Daphnia magna APZ42_030945 (Gamma-cystathionase) [A0A0P5YPG7]

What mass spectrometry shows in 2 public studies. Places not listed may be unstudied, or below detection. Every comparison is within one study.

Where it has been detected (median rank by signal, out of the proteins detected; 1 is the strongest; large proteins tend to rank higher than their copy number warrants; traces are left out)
* whole body | rank 430 of 4400 (1 study)
* whole organism | rank 480 of 2300 (1 study)
* gut | rank 750 of 5000 (1 study)